**YBX3, Y-box binding protein 3, Equus caballus**

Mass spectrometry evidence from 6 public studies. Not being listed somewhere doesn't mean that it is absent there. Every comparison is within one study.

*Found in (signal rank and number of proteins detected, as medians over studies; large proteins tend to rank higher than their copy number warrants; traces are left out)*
- myofibroblasts — #930 of 3200 (1 study)
- superficial digital flexor tendon — #1300 of 4600 (1 study)
- left ventricle — #1600 of 3600 (2 studies, 980 to 2300)
- articular cartilage — #1500 of 3000 (1 study)
- deep digital flexor tendon — #1800 of 3900 (1 study)
- left atrium — #1600 of 3100 (3 studies, 1300 to 2800)
- common digital extensor tendon — #1800 of 3800 (1 study)
- right atrium — #1900 of 3900 (2 studies, 1300 to 2500)
- right ventricle — #2300 of 4600 (1 study)